== ANK1, Ankyrin 1 in Equus caballus [A0A3Q2H0W2] ==

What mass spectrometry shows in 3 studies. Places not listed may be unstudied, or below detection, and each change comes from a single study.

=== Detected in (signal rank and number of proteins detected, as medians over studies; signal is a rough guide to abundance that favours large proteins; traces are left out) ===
• dental pulp [no. 200 of 880 (1 study)]
• left atrium [no. 920 of 4500 (1 study)]
• left ventricle [no. 950 of 4500 (1 study)]
• right atrium [no. 990 of 4800 (1 study)]
• right ventricle [no. 1100 of 4600 (1 study)]
• deep digital flexor tendon [no. 1500 of 3900 (1 study)]
• superficial digital flexor tendon [no. 2400 of 4600 (1 study)]
• common digital extensor tendon [no. 2600 of 3800 (1 study)]

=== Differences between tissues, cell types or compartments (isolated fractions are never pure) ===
• deep digital flexor tendon vs common digital extensor tendon, in Equus caballus: 2.4x higher (n=19)